Title: KLHL41 – Kelch-like protein 41 in Homo sapiens

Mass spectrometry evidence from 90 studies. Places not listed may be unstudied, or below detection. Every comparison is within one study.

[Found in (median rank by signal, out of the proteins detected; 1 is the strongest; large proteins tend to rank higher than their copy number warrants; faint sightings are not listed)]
skeletal muscle fibers — no. 47 of 2200 (7 studies, 30 to 92)
soleus muscle — no. 110 of 4700 (2 studies, 48 to 160)
type 1 skeletal muscle fibers — no. 75 of 1900 (1 study)
skeletal muscle — no. 78 of 2000 (16 studies, middle half 68 to 88)
type 2 skeletal muscle fibers — no. 80 of 1900 (1 study)
muscle-tendon tissue — no. 140 of 3000 (1 study)
RD cells (Homo sapiens with Enterovirus A71) — no. 220 of 2600 (1 study)
anus — no. 330 of 2600 (1 study)
midbrain organoids — no. 580 of 6300 (1 study)
myotubes — no. 390 of 2500 (3 studies, 140 to 1200)
RH36 cells — no. 740 of 4300 (1 study)
interventricular septum — no. 980 of 5400 (1 study)
iPSC-derived myoblasts — no. 1000 of 5700 (1 study)
heart left ventricle — no. 960 of 4300 (4 studies, 520 to 1100)
left atrium — no. 1100 of 5300 (1 study)
heart — no. 1000 of 4200 (3 studies, 890 to 1700)
myoblasts — no. 840 of 2700 (2 studies, 280 to 1400)
decidua — no. 710 of 1900 (1 study)
right ventricle myocardium — no. 840 of 2600 (1 study)
left ventricle — no. 1200 of 5000 (5 studies, 700 to 1300)
tonsil — no. 840 of 2200 (1 study)
stem cell-derived cardiomyocyte aggregates — no. 1200 of 4000 (1 study)
MO3.13 cells — no. 820 of 1800 (4 studies, 160 to 1200)
left ventricle myocardium — no. 1000 of 2700 (2 studies, 960 to 1000)
right atrium — no. 1400 of 5200 (2 studies, 1200 to 1600)
left atrial appendage — no. 920 of 2200 (1 study)
myocardium — no. 1200 of 2800 (1 study)
myoblasts (Homo sapiens with Zika virus) — no. 1500 of 3300 (1 study)
cardiac organoids — no. 2200 of 5200 (2 studies, 2000 to 2400)
right atrial appendage — no. 1900 of 3900 (1 study)
iPSC-derived cardiomyocytes — no. 2300 of 4600 (4 studies, 1200 to 4300)
cardiac microtissue — no. 1900 of 3300 (1 study)
RD cells — no. 3000 of 7700 (2 studies, 940 to 5000)
skull bone marrow — no. 2500 of 4300 (1 study)
skeletal muscle myotubes — no. 2300 of 3400 (2 studies, 2000 to 2500)
oral squamous cell carcinoma — no. 2700 of 4600 (1 study)
Huh7 xenograft tumor (Homo sapiens with Mus musculus) — no. 2900 of 4400 (1 study)
low-grade serous ovarian carcinoma cell lines — no. 3300 of 5500 (1 study)
head and neck squamous cell carcinoma tumor — no. 4300 of 9200 (1 study)
cortical organoids — no. 3400 of 4800 (1 study)
pancreatic neuroendocrine neoplasm — no. 4100 of 7000 (1 study)
TT cells — no. 5200 of 8100 (1 study)
HEK293 cells — no. 5700 of 8300 (2 studies, 5200 to 6200)

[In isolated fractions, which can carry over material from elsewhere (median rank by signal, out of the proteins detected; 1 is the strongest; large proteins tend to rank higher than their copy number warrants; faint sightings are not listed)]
myotubes, culture medium — no. 74 of 2500 (1 study)
skeletal muscle, mitochondria-enriched fraction — no. 74 of 1100 (1 study)

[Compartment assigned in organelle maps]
cytosol — NCI-H1975 cells, HEK293 cells, iPSC-CMs

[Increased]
human embryonic stem cell-derived skeletal muscle myotubes (GENEA016 line) differentiated in culture; follistatin vs untreated: 1.9x (n=3)
human iPSC-derived cardiomyocytes; day 60 vs day 5 of maturation, wild type: 5.9x (n=3)
immortalized human KM155C25 skeletal muscle satellite cells; differentiation day 1 (24 h) vs proliferating myoblasts (day -1): 1.7x (n=3)
immortalized human KM155C25 skeletal muscle satellite cells; differentiation day 2 (48 h) vs proliferating myoblasts (day -1): 2.7x (n=3)
immortalized human KM155C25 skeletal muscle satellite cells; differentiation day 3 (72 h) vs proliferating myoblasts (day -1): 3.9x (n=3)
immortalized human KM155C25 skeletal muscle satellite cells; differentiation day 4 (96 h) vs proliferating myoblasts (day -1): 4.5x (n=3)
human MO3.13 oligodendroglial cell line; PMA (96 h) vs untreated: 14x (n=3)
human MO3.13 oligodendroglial cell line; PMA vs untreated: 4.7x (n=3)
immortalized human skeletal muscle cells (7304.1 line) in differentiation medium vs immortalized human skeletal muscle cells (7304.1 line) in proliferation medium; differentiation medium vs proliferation medium: 1.8x (n=3)
primary human myotubes differentiated in culture from skeletal muscle myoblasts in serum-free medium; IGF1 supplementation vs none, day 3 of differentiation: 1.8x (n=4)
primary human myotubes differentiated in culture from skeletal muscle myoblasts in serum-free medium; IGF1 supplementation vs none, day 9 of differentiation: 1.7x (n=4)
primary human myotubes differentiated in culture from skeletal muscle myoblasts in serum-free medium; IGF1 supplementation vs none, day 10 of differentiation: 1.7x (n=4)
primary human myotubes differentiated in culture from skeletal muscle myoblasts in serum-free medium; day 10 vs day 1 of differentiation, without IGF1: 9.7x (n=4)
primary human myotubes differentiated in culture from skeletal muscle myoblasts in serum-free medium; day 10 vs day 1 of differentiation, with IGF1: 12x (n=4)

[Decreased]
human HEK cells with inducible His-tagged AFG3L2; doxycycline-induced AFG3L2 E408Q vs uninduced (DMSO): 1.6x (n=5)
human HEK cells with inducible His-tagged SPG7; doxycycline-induced SPG7 E409Q vs uninduced (DMSO): 1.8x (n=5)
human HEK293T cells; DMAC1 knockout vs wild type: 1.8x (n=3)
human HEK293T cells; NDUFA8 knockout vs wild type: 2.1x (n=3)

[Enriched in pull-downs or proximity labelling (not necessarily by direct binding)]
anti-TBC1D4 immunoprecipitates from human skeletal muscle; anti-TBC1D4 pull-down (basal) vs control IgG: 4.5x (n=4)
anti-TBC1D4 immunoprecipitates from human skeletal muscle; anti-TBC1D4 pull-down (insulin-stimulated) vs control IgG: 9x (n=4)

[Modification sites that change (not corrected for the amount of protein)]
S64 phosphorylation (O60662): human RPE1 epithelial cells; DYRK1B-SFB overexpression (doxycycline, 36 h) vs DYRK1B control line: 2.2x lower (n=2)